## MAP4 – Microtubule-associated protein, Sus scrofa

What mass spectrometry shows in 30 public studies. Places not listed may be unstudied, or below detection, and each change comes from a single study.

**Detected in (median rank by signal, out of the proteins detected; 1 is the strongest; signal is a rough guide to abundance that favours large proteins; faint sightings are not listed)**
* skeletal muscle — no. 49 of 780 (1 study)
* endometrium — no. 160 of 5100 (1 study)
* longissimus dorsi muscle — no. 220 of 5100 (1 study)
* anterior pituitary cells — no. 240 of 6400 (1 study)
* lung — no. 220 of 4600 (1 study)
* lung lower lobe — no. 220 of 3200 (1 study)
* pituitary gland — no. 330 of 6400 (1 study)
* lung upper lobe — no. 230 of 2900 (1 study)
* IPEC-J2 cells — no. 200 of 2000 (1 study)
* lung — no. 340 of 4200 (2 studies, 250 to 420)
* airway leukocytes — no. 260 of 2400 (1 study)
* cerebral cortex — no. 360 of 4600 (1 study)
* duodenum — no. 320 of 3500 (1 study)
* IPEC-J2 cells (Sus scrofa with Salmonella enterica) — no. 280 of 2100 (1 study)
* fermented sausage (Sus scrofa with Lactococcus lactis) — no. 280 of 1900 (1 study)
* caudate nucleus — no. 520 of 5100 (1 study)
* heart left ventricle — no. 380 of 2400 (2 studies, 280 to 470)
* pancreatic ductal organoids — no. 710 of 8300 (1 study)
* ileum — no. 460 of 3300 (1 study)
* jejunum — no. 500 of 3500 (1 study)
* stomach fundus — no. 500 of 2400 (1 study)
* heart — no. 510 of 2400 (1 study)
* liver — no. 800 of 5600 (1 study)
* skeletal muscle — no. 480 of 1900 (2 studies, 250 to 720)
* jejunum (Sus scrofa domesticus with Porcine epidemic diarrhea virus) — no. 400 of 1300 (1 study)
* pancreas — no. 920 of 6500 (2 studies, 890 to 940)
* stomach pylorus — no. 680 of 3000 (1 study)
* oocytes — no. 600 of 1700 (1 study)
* jejunum — no. 620 of 1300 (1 study)
* distal colon — no. 1000 of 3200 (1 study)
* kidney — no. 1100 of 3300 (1 study)
* breast — no. 980 of 2200 (1 study)
* granulosa cells — no. 1300 of 3100 (1 study)
* vocal fold — no. 960 of 1600 (1 study)
* proximal colon — no. 1800 of 3500 (1 study)
* cecum — no. 1900 of 3500 (1 study)
* peripheral blood mononuclear cells — no. 1800 of 2800 (1 study)

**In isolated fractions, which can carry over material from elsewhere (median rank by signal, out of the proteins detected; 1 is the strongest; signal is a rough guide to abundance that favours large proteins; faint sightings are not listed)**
* kidney, cytosol — no. 440 of 1600 (1 study)
* gastric parietal cells, tubulovesicles — no. 590 of 2400 (1 study)
* gastric parietal cells, stimulation-associated vesicles — no. 670 of 2400 (1 study)

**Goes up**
* PEDV infection vs uninfected control — jejunum of 7-day-old piglets — 1.9-fold (n=7)
* Duchenne muscular dystrophy model (DMD exon 52 deletion) vs wild type — skeletal muscle (tibialis cranialis) of 3.5-month-old pigs — 1.5-fold (n=3)